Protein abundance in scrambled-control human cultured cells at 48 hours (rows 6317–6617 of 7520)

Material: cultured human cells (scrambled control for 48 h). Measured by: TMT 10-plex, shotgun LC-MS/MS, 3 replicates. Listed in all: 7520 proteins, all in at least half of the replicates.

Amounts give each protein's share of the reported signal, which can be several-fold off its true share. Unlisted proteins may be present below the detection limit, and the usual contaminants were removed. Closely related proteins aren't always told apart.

6317. ZNHIT2 [Q9UHR6]: 1.6 ppm
6318. ZNF414 [Q96IQ9]: 1.6 ppm
6319. MAN2B2 [Q9Y2E5]: 1.6 ppm
6320. TOPORS [Q9NS56]: 1.6 ppm
6321. C5orf24 [Q7Z6I8]: 1.6 ppm
6322. SAC3D1 [A6NKF1]: 1.6 ppm
6323. NKIRAS1 [Q9NYS0]: 1.6 ppm
6324. CRABP2 [P29373]: 1.6 ppm
6325. PDE10A [Q9Y233]: 1.6 ppm
6326. MAL2 [Q969L2]: 1.6 ppm
6327. HMGCS1 [Q01581]: 1.6 ppm
6328. HMGN5 [P82970]: 1.6 ppm
6329. FOXP1 [Q9H334]: 1.6 ppm
6330. DPM3 [Q9P2X0]: 1.6 ppm
6331. CPEB4 [Q17RY0]: 1.6 ppm
6332. CYB5R4 [Q7L1T6]: 1.6 ppm
6333. ATP9B [O43861]: 1.6 ppm
6334. MAPKAP1 [Q9BPZ7]: 1.6 ppm
6335. ZNF16 [P17020]: 1.6 ppm
6336. PLEKHA3 [Q9HB20]: 1.6 ppm
6337. CDK19 [Q9BWU1]: 1.6 ppm
6338. ZC3H12C [Q9C0D7]: 1.6 ppm
6339. APPBP2 [Q92624]: 1.6 ppm
6340. DENND1A [Q8TEH3]: 1.6 ppm
6341. HPS5 [Q9UPZ3]: 1.6 ppm
6342. TMEM222 [Q9H0R3]: 1.6 ppm
6343. SCYL3 [Q8IZE3]: 1.6 ppm
6344. ITPKC [Q96DU7]: 1.6 ppm
6345. MTIF3 [Q9H2K0]: 1.6 ppm
6346. SMPD1 [P17405]: 1.6 ppm
6347. SHKBP1 [Q8TBC3]: 1.6 ppm
6348. PEAK1 [Q9H792]: 1.6 ppm
6349. PTCD2 [Q8WV60]: 1.6 ppm
6350. EPC1 [Q9H2F5]: 1.6 ppm
6351. KHK [P50053]: 1.6 ppm
6352. LPCAT4 [Q643R3]: 1.6 ppm
6353. PLEKHM1 [Q9Y4G2]: 1.6 ppm
6354. ADGRF5 [Q8IZF2]: 1.6 ppm
6355. NR3C2 [P08235]: 1.6 ppm
6356. NDST1 [P52848]: 1.6 ppm
6357. GPR89A [B7ZAQ6]: 1.6 ppm
6358. SLC49A4 [Q96SL1]: 1.6 ppm
6359. ERN1 [O75460]: 1.6 ppm
6360. GOLPH3L [Q9H4A5]: 1.6 ppm
6361. NEGR1 [Q7Z3B1]: 1.6 ppm
6362. SHISA2 [Q6UWI4]: 1.6 ppm
6363. MIGA1 [Q8NAN2]: 1.6 ppm
6364. EIF4EBP2 [Q13542]: 1.6 ppm
6365. PARD3B [Q8TEW8]: 1.6 ppm
6366. CEP41 [Q9BYV8]: 1.6 ppm
6367. TMEM237 [Q96Q45]: 1.6 ppm
6368. VPS37A [Q8NEZ2]: 1.6 ppm
6369. FURIN [P09958]: 1.6 ppm
6370. VSIR [Q9H7M9]: 1.6 ppm
6371. ANKRD13C [Q8N6S4]: 1.6 ppm
6372. ARHGAP11A [Q6P4F7]: 1.6 ppm
6373. DUSP11 [O75319]: 1.6 ppm
6374. MED29 [Q9NX70]: 1.6 ppm
6375. SSH3 [Q8TE77]: 1.6 ppm
6376. CAMKMT [Q7Z624]: 1.6 ppm
6377. NCKAP5L [Q9HCH0]: 1.6 ppm
6378. SLF2 [Q8IX21]: 1.6 ppm
6379. Mgu [P10746]: 1.6 ppm
6380. PMS1 [P54277]: 1.6 ppm
6381. RCBTB1 [Q8NDN9]: 1.6 ppm
6382. DNAJC21 [Q5F1R6]: 1.5 ppm
6383. ARSB [P15848]: 1.5 ppm
6384. LCMT2 [O60294]: 1.5 ppm
6385. IFT70A [Q86WT1]: 1.5 ppm
6386. GON4L [Q3T8J9]: 1.5 ppm
6387. NARS2 [Q96I59]: 1.5 ppm
6388. R3HDM4 [Q96D70]: 1.5 ppm
6389. MGAT5 [Q09328]: 1.5 ppm
6390. RRN3 [Q9NYV6]: 1.5 ppm
6391. PTPDC1 [A2A3K4]: 1.5 ppm
6392. B4GALT1 [P15291]: 1.5 ppm
6393. APOBEC3C [Q9NRW3]: 1.5 ppm
6394. NDUFAF7 [Q7L592]: 1.5 ppm
6395. FMN1 [Q68DA7]: 1.5 ppm
6396. OSTC [Q9NRP0]: 1.5 ppm
6397. ARRB2 [P32121]: 1.5 ppm
6398. BLOC1S4 [Q9NUP1]: 1.5 ppm
6399. RSPRY1 [Q96DX4]: 1.5 ppm
6400. SPC25 [Q9HBM1]: 1.5 ppm
6401. ACVR1 [Q04771]: 1.5 ppm
6402. CDK8 [P49336]: 1.5 ppm
6403. ST3GAL1 [Q11201]: 1.5 ppm
6404. MILR1 [Q7Z6M3]: 1.5 ppm
6405. IFRD2 [Q12894]: 1.5 ppm
6406. PARP14 [Q460N5]: 1.5 ppm
6407. PLD2 [O14939]: 1.5 ppm
6408. RPS6KC1 [Q96S38]: 1.5 ppm
6409. BCKDHA [P12694]: 1.5 ppm
6410. AFF1 [P51825]: 1.5 ppm
6411. IL13RA1 [P78552]: 1.5 ppm
6412. SERPINB5 [P36952]: 1.5 ppm
6413. UBR3 [Q6ZT12]: 1.5 ppm
6414. CLCN5 [P51795]: 1.5 ppm
6415. PUSL1 [Q8N0Z8]: 1.5 ppm
6416. EBAG9 [O00559]: 1.5 ppm
6417. TMEM248 [Q9NWD8]: 1.5 ppm
6418. GABPB1 [Q06547]: 1.5 ppm
6419. TBC1D12 [O60347]: 1.5 ppm
6420. HLA-DRB1 [P01911]: 1.5 ppm
6421. KCTD9 [Q7L273]: 1.5 ppm
6422. SFXN2 [Q96NB2]: 1.5 ppm
6423. ATG14 [Q6ZNE5]: 1.5 ppm
6424. STK33 [Q9BYT3]: 1.5 ppm
6425. GALK2 [Q01415]: 1.5 ppm
6426. TFPI2 [P48307]: 1.5 ppm
6427. PLCB4 [Q15147]: 1.5 ppm
6428. ST7 [Q9NRC1]: 1.5 ppm
6429. LMTK2 [Q8IWU2]: 1.5 ppm
6430. CHKB [Q9Y259]: 1.5 ppm
6431. DSTYK [Q6XUX3]: 1.5 ppm
6432. COPS7B [Q9H9Q2]: 1.5 ppm
6433. PPTC7 [Q8NI37]: 1.5 ppm
6434. DCAF10 [Q5QP82]: 1.5 ppm
6435. MRPL46 [Q9H2W6]: 1.5 ppm
6436. RC3H2 [Q9HBD1]: 1.5 ppm
6437. PMEPA1 [Q969W9]: 1.5 ppm
6438. RREB1 [Q92766]: 1.5 ppm
6439. SBF2 [Q86WG5]: 1.5 ppm
6440. STOML1 [Q9UBI4]: 1.5 ppm
6441. ZNF574 [Q6ZN55]: 1.5 ppm
6442. ADIPOR1 [Q96A54]: 1.5 ppm
6443. ZDHHC6 [Q9H6R6]: 1.5 ppm
6444. METTL15 [A6NJ78]: 1.5 ppm
6445. PPP2R5A [Q15172]: 1.5 ppm
6446. ATPAF2 [Q8N5M1]: 1.5 ppm
6447. NFATC3 [Q12968]: 1.5 ppm
6448. RECQL5 [O94762]: 1.5 ppm
6449. MBOAT2 [Q6ZWT7]: 1.5 ppm
6450. GPALPP1 [Q8IXQ4]: 1.5 ppm
6451. ZHX1 [Q9UKY1]: 1.4 ppm
6452. SREBF2 [Q12772]: 1.4 ppm
6453. SREBF1 [P36956]: 1.4 ppm
6454. RAD51B [O15315]: 1.4 ppm
6455. TRIML2 [Q8N7C3]: 1.4 ppm
6456. ING5 [Q8WYH8]: 1.4 ppm
6457. TAF10 [Q12962]: 1.4 ppm
6458. CEP57 [Q86XR8]: 1.4 ppm
6459. C19orf25 [Q9UFG5]: 1.4 ppm
6460. HDAC7 [Q8WUI4]: 1.4 ppm
6461. WHAMM [Q8TF30]: 1.4 ppm
6462. IFITM3 [Q01628]: 1.4 ppm
6463. ZNF761 [Q86XN6]: 1.4 ppm
6464. SSH2 [Q76I76]: 1.4 ppm
6465. POLE2 [P56282]: 1.4 ppm
6466. CACUL1 [Q86Y37]: 1.4 ppm
6467. TOMM6 [Q96B49]: 1.4 ppm
6468. SH3BP2 [P78314]: 1.4 ppm
6469. BORCS7 [Q96B45]: 1.4 ppm
6470. GTPBP8 [Q8N3Z3]: 1.4 ppm
6471. ZNF526 [Q8TF50]: 1.4 ppm
6472. CMC1 [Q7Z7K0]: 1.4 ppm
6473. ACD [Q96AP0]: 1.4 ppm
6474. ATN1 [P54259]: 1.4 ppm
6475. STX11 [O75558]: 1.4 ppm
6476. SREK1IP1 [Q8N9Q2]: 1.4 ppm
6477. CENPU [Q71F23]: 1.4 ppm
6478. AKAP12 [Q02952]: 1.4 ppm
6479. TLE1 [Q04724]: 1.4 ppm
6480. INTS6 [Q9UL03]: 1.4 ppm
6481. PLEKHH3 [Q7Z736]: 1.4 ppm
6482. RTN1 [Q16799]: 1.4 ppm
6483. MMAB [Q96EY8]: 1.4 ppm
6484. B4GALT5 [O43286]: 1.4 ppm
6485. PTK6 [Q13882]: 1.4 ppm
6486. PTGS2 [P35354]: 1.4 ppm
6487. FAIM [Q9NVQ4]: 1.4 ppm
6488. LYSMD2 [Q8IV50]: 1.4 ppm
6489. PITPNM3 [Q9BZ71]: 1.4 ppm
6490. RNASEH2B [Q5TBB1]: 1.4 ppm
6491. AP1S1 [P61966]: 1.4 ppm
6492. TAGLN [Q01995]: 1.4 ppm
6493. PRUNE1 [Q86TP1]: 1.4 ppm
6494. SPATS2 [Q86XZ4]: 1.4 ppm
6495. NCOA6 [Q14686]: 1.4 ppm
6496. POLM [Q9NP87]: 1.4 ppm
6497. STK11 [Q15831]: 1.4 ppm
6498. UBL7 [Q96S82]: 1.4 ppm
6499. GPRIN1 [Q7Z2K8]: 1.4 ppm
6500. NDUFB1 [O75438]: 1.4 ppm
6501. PNPLA4 [P41247]: 1.4 ppm
6502. TRMT2B [Q96GJ1]: 1.4 ppm
6503. KIAA0930 [Q6ICG6]: 1.4 ppm
6504. FDX2 [Q6P4F2]: 1.4 ppm
6505. ING1 [Q9UK53]: 1.4 ppm
6506. FAM193A [P78312]: 1.4 ppm
6507. TMEM156 [Q8N614]: 1.4 ppm
6508. STK17B [O94768]: 1.4 ppm
6509. SNAPIN [O95295]: 1.4 ppm
6510. LPAR1 [Q92633]: 1.4 ppm
6511. TMEM120B [A0PK00]: 1.4 ppm
6512. ADGRG1 [Q9Y653]: 1.4 ppm
6513. ZNF280D [Q6N043]: 1.4 ppm
6514. CINP [Q9BW66]: 1.4 ppm
6515. PIGQ [Q9BRB3]: 1.4 ppm
6516. ATF6B [Q99941]: 1.4 ppm
6517. SSBP4 [Q9BWG4]: 1.4 ppm
6518. MCUB [Q9NWR8]: 1.4 ppm
6519. AGGF1 [Q8N302]: 1.4 ppm
6520. MTF2 [Q9Y483]: 1.3 ppm
6521. RETREG2 [Q8NC44]: 1.3 ppm
6522. ZBTB4 [Q9P1Z0]: 1.3 ppm
6523. KLHL7 [Q8IXQ5]: 1.3 ppm
6524. ACAP3 [Q96P50]: 1.3 ppm
6525. KDM4A [O75164]: 1.3 ppm
6526. KDM5B [Q9UGL1]: 1.3 ppm
6527. ADGRL2 [O95490]: 1.3 ppm
6528. NGRN [Q9NPE2]: 1.3 ppm
6529. MICU3 [Q86XE3]: 1.3 ppm
6530. EFR3A [Q14156]: 1.3 ppm
6531. MTARC1 [Q5VT66]: 1.3 ppm
6532. CHAF1B [Q13112]: 1.3 ppm
6533. TMEM50A [O95807]: 1.3 ppm
6534. LOXL4 [Q96JB6]: 1.3 ppm
6535. MRPL42 [Q9Y6G3]: 1.3 ppm
6536. DNAJC14 [Q6Y2X3]: 1.3 ppm
6537. UNC93B1 [Q9H1C4]: 1.3 ppm
6538. ROBO4 [Q8WZ75]: 1.3 ppm
6539. FAM221A [A4D161]: 1.3 ppm
6540. PHLDB1 [Q86UU1]: 1.3 ppm
6541. FAM120C [Q9NX05]: 1.3 ppm
6542. SETD1B [Q9UPS6]: 1.3 ppm
6543. DCP2 [Q8IU60]: 1.3 ppm
6544. TMEM184C [Q9NVA4]: 1.3 ppm
6545. CCDC61 [Q9Y6R9]: 1.3 ppm
6546. RNF4 [P78317]: 1.3 ppm
6547. HSD3B7 [Q9H2F3]: 1.3 ppm
6548. MAP3K11 [Q16584]: 1.3 ppm
6549. RIN2 [Q8WYP3]: 1.3 ppm
6550. BCKDHB [P21953]: 1.3 ppm
6551. CD276 [Q5ZPR3]: 1.3 ppm
6552. SINHCAF [Q9NP50]: 1.3 ppm
6553. TMEM131 [Q92545]: 1.3 ppm
6554. TGFBR3 [Q03167]: 1.3 ppm
6555. BIRC5 [O15392]: 1.3 ppm
6556. COL18A1 [P39060]: 1.3 ppm
6557. BRPF3 [Q9ULD4]: 1.3 ppm
6558. MTERF4 [Q7Z6M4]: 1.3 ppm
6559. NLRX1 [Q86UT6]: 1.3 ppm
6560. SPINDOC [Q9BUA3]: 1.3 ppm
6561. GEMIN8 [Q9NWZ8]: 1.3 ppm
6562. ALG14 [Q96F25]: 1.3 ppm
6563. METTL1 [Q9UBP6]: 1.3 ppm
6564. MLLT6 [P55198]: 1.3 ppm
6565. IRF2 [P14316]: 1.3 ppm
6566. NHSL1 [Q5SYE7]: 1.3 ppm
6567. RELT [Q969Z4]: 1.3 ppm
6568. P2RX4 [Q99571]: 1.3 ppm
6569. ACBD6 [Q9BR61]: 1.3 ppm
6570. CBX6 [O95503]: 1.3 ppm
6571. MAGI3 [Q5TCQ9]: 1.3 ppm
6572. USP54 [Q70EL1]: 1.3 ppm
6573. PHTF1 [Q9UMS5]: 1.2 ppm
6574. TRIM36 [Q9NQ86]: 1.2 ppm
6575. DHRS4 [Q9BTZ2]: 1.2 ppm
6576. MCRS1 [Q96EZ8]: 1.2 ppm
6577. B4GALT4 [O60513]: 1.2 ppm
6578. STARD4 [Q96DR4]: 1.2 ppm
6579. KIF18B [Q86Y91]: 1.2 ppm
6580. FADS1 [O60427]: 1.2 ppm
6581. ARMCX5 [Q6P1M9]: 1.2 ppm
6582. TTF1 [Q15361]: 1.2 ppm
6583. ZNF319 [Q9P2F9]: 1.2 ppm
6584. RNF146 [Q9NTX7]: 1.2 ppm
6585. RPP38 [P78345]: 1.2 ppm
6586. ZNHIT3 [Q15649]: 1.2 ppm
6587. G6PC3 [Q9BUM1]: 1.2 ppm
6588. FCF1 [Q9Y324]: 1.2 ppm
6589. ERCC4 [Q92889]: 1.2 ppm
6590. BLZF1 [Q9H2G9]: 1.2 ppm
6591. MED7 [O43513]: 1.2 ppm
6592. PLK2 [Q9NYY3]: 1.2 ppm
6593. TAF6L [Q9Y6J9]: 1.2 ppm
6594. TNFAIP1 [Q13829]: 1.2 ppm
6595. TRERF1 [Q96PN7]: 1.2 ppm
6596. WDR25 [Q64LD2]: 1.2 ppm
6597. TGS1 [Q96RS0]: 1.2 ppm
6598. ARG2 [P78540]: 1.2 ppm
6599. PLGRKT [Q9HBL7]: 1.2 ppm
6600. SETD6 [Q8TBK2]: 1.2 ppm
6601. LZTR1 [Q8N653]: 1.2 ppm
6602. SEZ6L2 [Q6UXD5]: 1.2 ppm
6603. MTHFS [P49914]: 1.2 ppm
6604. SNRNP48 [Q6IEG0]: 1.2 ppm
6605. IL1RAP [Q9NPH3]: 1.2 ppm
6606. PIGO [Q8TEQ8]: 1.2 ppm
6607. IL17RA [Q96F46]: 1.2 ppm
6608. LLGL2 [Q6P1M3]: 1.2 ppm
6609. HID1 [Q8IV36]: 1.2 ppm
6610. FAM76A [Q8TAV0]: 1.2 ppm
6611. BLOC1S5 [Q8TDH9]: 1.2 ppm
6612. SIKE1 [Q9BRV8]: 1.2 ppm
6613. CCDC8 [Q9H0W5]: 1.2 ppm
6614. GULP1 [Q9UBP9]: 1.2 ppm
6615. POLR3E [Q9NVU0]: 1.2 ppm
6616. R3HCC1 [Q9Y3T6]: 1.2 ppm
6617. GAB1 [Q13480]: 1.2 ppm